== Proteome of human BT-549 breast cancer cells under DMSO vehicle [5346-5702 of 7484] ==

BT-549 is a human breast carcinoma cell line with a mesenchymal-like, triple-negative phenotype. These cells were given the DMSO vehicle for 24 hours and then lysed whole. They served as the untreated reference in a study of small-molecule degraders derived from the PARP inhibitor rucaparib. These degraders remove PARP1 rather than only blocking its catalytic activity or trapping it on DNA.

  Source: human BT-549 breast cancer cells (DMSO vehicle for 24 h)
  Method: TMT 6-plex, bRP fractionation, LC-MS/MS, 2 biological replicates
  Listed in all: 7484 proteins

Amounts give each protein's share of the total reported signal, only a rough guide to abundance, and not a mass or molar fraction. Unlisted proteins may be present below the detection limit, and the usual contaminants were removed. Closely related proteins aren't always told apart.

WASHC2C: 26 ppm; PITPNM1: 26 ppm; CHCHD6: 26 ppm; PRSS23: 26 ppm; MUL1: 26 ppm; SAR1B: 26 ppm; PIK3C2B: 26 ppm; CLCN5: 26 ppm; TNFAIP1: 26 ppm; CCM2: 26 ppm; ZBTB1: 26 ppm; RLIM: 26 ppm; SSH1: 26 ppm; SUSD2: 26 ppm; CCDC186: 26 ppm; DDIT4: 26 ppm; PDE1C: 26 ppm; BLOC1S2: 26 ppm; ATG13: 26 ppm; NFKBIA: 26 ppm; PIK3CA: 26 ppm; TNFRSF10D: 26 ppm; BBS9: 26 ppm; CTNNBIP1: 26 ppm; GPR107: 26 ppm; ISOC2: 26 ppm.
MGAT4B: 26 ppm; ZFAND1: 25 ppm; FBXL18: 25 ppm; FER: 25 ppm; SERINC5: 25 ppm; SHARPIN: 25 ppm; TMEM263: 25 ppm; C15orf40: 25 ppm; PIK3CB: 25 ppm; SEC11A: 25 ppm; ETV6: 25 ppm; KDM8: 25 ppm; CROT: 25 ppm; TSEN34: 25 ppm; DHRS11: 25 ppm; TSEN2: 25 ppm; INPP5F: 25 ppm; PRICKLE2: 25 ppm; GPR180: 25 ppm; CHRAC1: 25 ppm; LIX1L: 25 ppm; PDRG1: 25 ppm; MTG1: 25 ppm; BTD: 25 ppm; ANKRD26: 25 ppm; EXT2: 25 ppm.
METTL5: 25 ppm; ENOX1: 25 ppm; TIMM9: 25 ppm; MSRB2: 25 ppm; SMYD4: 25 ppm; MCAT: 25 ppm; SOWAHC: 25 ppm; TYW3: 25 ppm; CENPA: 25 ppm; CSGALNACT2: 25 ppm; LRRC20: 25 ppm; THAP12: 25 ppm; HLA-B: 25 ppm; ZHX1: 25 ppm; ZNF800: 25 ppm; TMUB1: 25 ppm; GZF1: 25 ppm; TMEM126A: 25 ppm; PPP2R2D: 25 ppm; ZBED1: 25 ppm; IFIT2: 25 ppm; RAB39B: 25 ppm; SLC1A6: 25 ppm; LSM8: 25 ppm; TXNL4A: 25 ppm; RFLNB: 25 ppm.
PNPLA8: 25 ppm; NSUN6: 25 ppm; CHSY1: 25 ppm; SEC22A: 25 ppm; NFAT5: 25 ppm; RMC1: 25 ppm; SLC9A6: 25 ppm; CCDC57: 25 ppm; PMS1: 24 ppm; MOSPD1: 24 ppm; SCARA3: 24 ppm; CMC2: 24 ppm; EVA1A: 24 ppm; KBTBD4: 24 ppm; RPAP1: 24 ppm; BLTP1: 24 ppm; TRPT1: 24 ppm; NPAT: 24 ppm; SUFU: 24 ppm; MED18: 24 ppm; DNAJC25: 24 ppm; SMURF1: 24 ppm; PITX1: 24 ppm; PDE6D: 24 ppm; TYSND1: 24 ppm; SHKBP1: 24 ppm.
PHACTR2: 24 ppm; SH3BP5L: 24 ppm; COL18A1: 24 ppm; LAPTM4A: 24 ppm; USE1: 24 ppm; AAGAB: 24 ppm; ZNHIT6: 24 ppm; DYNC2I2: 24 ppm; ATP13A3: 24 ppm; ECT2: 24 ppm; SORCS2: 24 ppm; NAF1: 24 ppm; GEMIN2: 24 ppm; C5orf24: 24 ppm; NDUFS5: 24 ppm; GTPBP6: 24 ppm; DGUOK: 24 ppm; GULP1: 24 ppm; GAS1: 24 ppm; RUSC2: 24 ppm; BCKDHB: 24 ppm; VTI1A: 24 ppm; PLXDC2: 24 ppm; USP32: 24 ppm; OXSM: 24 ppm; GINS2: 24 ppm.
TENT4B: 24 ppm; ATE1: 24 ppm; CERS2: 24 ppm; PCNX1: 24 ppm; SMARCAL1: 24 ppm; GAA: 24 ppm; WWOX: 24 ppm; LGMN: 24 ppm; PIMREG: 24 ppm; LMTK2: 24 ppm; EAPP: 24 ppm; LRRC8E: 24 ppm; MED6: 24 ppm; MBOAT2: 24 ppm; LIPA: 24 ppm; OVCA2: 24 ppm; FIS1: 24 ppm; AMZ2: 24 ppm; ASF1B: 24 ppm; ING1: 24 ppm; JUN: 24 ppm; C19orf47: 24 ppm; SP110: 24 ppm; VPS72: 24 ppm; NT5DC3: 24 ppm; NPR2: 24 ppm.
ZNF24: 24 ppm; EP300: 24 ppm; DYNLT1: 24 ppm; GLB1: 24 ppm; L3MBTL3: 24 ppm; PDCL: 24 ppm; SPAST: 24 ppm; SH3BP1: 24 ppm; SDC2: 24 ppm; PTAR1: 24 ppm; RBM4B: 24 ppm; KATNA1: 24 ppm; TCF3: 23 ppm; ANO6: 23 ppm; TARBP1: 23 ppm; ATF7: 23 ppm; SNAP47: 23 ppm; RPUSD3: 23 ppm; MRPL32: 23 ppm; PPP1R3D: 23 ppm; CGN: 23 ppm; SOWAHD: 23 ppm; F2RL1: 23 ppm; MT-ATP8: 23 ppm; BBS4: 23 ppm; NRBP1: 23 ppm.
PYCR3: 23 ppm; ALKBH1: 23 ppm; SLC25A46: 23 ppm; RRP36: 23 ppm; FTSJ1: 23 ppm; PLCB1: 23 ppm; TMEM9: 23 ppm; BLTP3B: 23 ppm; SNAP25: 23 ppm; WRAP53: 23 ppm; FBXO7: 23 ppm; GUCY1B1: 23 ppm; EXOG: 23 ppm; POP7: 23 ppm; IBTK: 23 ppm; SRXN1: 23 ppm; RABAC1: 23 ppm; LPIN3: 23 ppm; ATXN7L3B: 23 ppm; LDLRAP1: 23 ppm; GOSR2: 23 ppm; LSM12: 23 ppm; DENND2B: 23 ppm; GON7: 23 ppm; ABHD17B: 23 ppm; KAT8: 23 ppm.
OGFOD3: 23 ppm; BMP2KL: 23 ppm; L3MBTL2: 23 ppm; NUBP2: 23 ppm; SMYD5: 23 ppm; RCCD1: 23 ppm; NACC2: 23 ppm; POTEI: 23 ppm; SP1: 23 ppm; COQ6: 23 ppm; SPATA20: 23 ppm; TRIM27: 23 ppm; DDX60: 23 ppm; SIRT5: 23 ppm; IFT57: 23 ppm; KXD1: 23 ppm; SMURF2: 23 ppm; FZD1: 23 ppm; MFAP3: 23 ppm; ZNF428: 22 ppm; RNF167: 22 ppm; ARVCF: 22 ppm; GTPBP2: 22 ppm; PTP4A2: 22 ppm; NUBPL: 22 ppm; NSMCE3: 22 ppm.
ANAPC10: 22 ppm; TENT5A: 22 ppm; VPS26C: 22 ppm; ESS2: 22 ppm; SUV39H2: 22 ppm; RNF19A: 22 ppm; ATF2: 22 ppm; ZSCAN18: 22 ppm; DIRAS1: 22 ppm; ABCA12: 22 ppm; KLHL18: 22 ppm; NECTIN1: 22 ppm; ARK2N: 22 ppm; RXRB: 22 ppm; SLC26A11: 22 ppm; ENOSF1: 22 ppm; SYT1: 22 ppm; SDR39U1: 22 ppm; CDK2AP1: 22 ppm; AMMECR1: 22 ppm; ARHGEF40: 22 ppm; ZMIZ2: 22 ppm; UBR2: 22 ppm; PNO1: 22 ppm; DHX35: 22 ppm; HTRA2: 22 ppm.
ZNF574: 22 ppm; GPATCH11: 22 ppm; SCML2: 22 ppm; CNTRL: 22 ppm; XPO6: 22 ppm; NFYC: 22 ppm; ANKRD27: 22 ppm; SCLT1: 22 ppm; NDUFB6: 22 ppm; ZNF579: 22 ppm; RENBP: 22 ppm; SLC25A30: 22 ppm; LANCL2: 22 ppm; TRAPPC6B: 22 ppm; FANCA: 22 ppm; TRIM11: 22 ppm; MAP3K3: 22 ppm; SH2B1: 22 ppm; MRPS21: 22 ppm; TIMM10: 22 ppm; IBA57: 22 ppm; C1orf174: 22 ppm; PSMG4: 22 ppm; QSOX1: 22 ppm; PWWP3A: 22 ppm; DDT: 22 ppm.
CASP4: 22 ppm; CHST11: 22 ppm; RAB3IL1: 22 ppm; RAB20: 22 ppm; CD99: 22 ppm; GTF3A: 22 ppm; TXN2: 22 ppm; EXTL2: 22 ppm; CACNA2D1: 22 ppm; ZFHX2: 22 ppm; IPO13: 22 ppm; CEP78: 22 ppm; HOXC6: 22 ppm; EFCAB14: 21 ppm; LDB1: 21 ppm; CNNM2: 21 ppm; SORT1: 21 ppm; POLK: 21 ppm; PASK: 21 ppm; RDH10: 21 ppm; FNDC1: 21 ppm; CLCN3: 21 ppm; FRA10AC1: 21 ppm; RAC3: 21 ppm; HOXB4: 21 ppm; FHAD1: 21 ppm.
MIEF1: 21 ppm; IL1R1: 21 ppm; RPP25: 21 ppm; SARS2: 21 ppm; GLI3: 21 ppm; MRM1: 21 ppm; AXIN1: 21 ppm; ATP5MF: 21 ppm; TSEN54: 21 ppm; RFK: 21 ppm; PJA1: 21 ppm; GXYLT1: 21 ppm; RPS19BP1: 21 ppm; NPTXR: 21 ppm; TUBGCP5: 21 ppm; PHC1: 21 ppm; RPS27: 21 ppm; CCDC97: 21 ppm; SOS2: 21 ppm; ID1: 21 ppm; COA1: 21 ppm; P4HTM: 21 ppm; LHPP: 21 ppm; KCNAB2: 21 ppm; MED30: 21 ppm; GBP1: 21 ppm.
TMEM185B: 21 ppm; RCAN1: 21 ppm; STC1: 21 ppm; UBR1: 21 ppm; SMIM12: 21 ppm; RFT1: 21 ppm; NR2C2AP: 21 ppm; COQ7: 21 ppm; CBX4: 21 ppm; FAM118A: 21 ppm; HDAC7: 21 ppm; TRAPPC10: 21 ppm; RHOU: 21 ppm; TBC1D7: 21 ppm; PARD6G: 21 ppm; C9orf40: 21 ppm; FLYWCH2: 21 ppm; TBC1D22A: 21 ppm; DVL1: 21 ppm.